calcium uniporter protein, mitochondrial isoform X1 (XP_001925861.1) in Sus scrofa

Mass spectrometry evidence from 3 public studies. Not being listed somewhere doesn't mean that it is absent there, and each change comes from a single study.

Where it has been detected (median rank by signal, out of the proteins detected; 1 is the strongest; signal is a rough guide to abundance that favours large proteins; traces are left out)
* skeletal muscle	#660 of 1800 (2 studies, 530 to 780)
* skeletal muscle (thigh)	#660 of 1700 (1 study)
* skeletal muscle (upper arm)	#660 of 1600 (1 study)
* biceps femoris muscle	#610 of 910 (1 study)
* muscle satellite cells	#1100 of 2700 (1 study)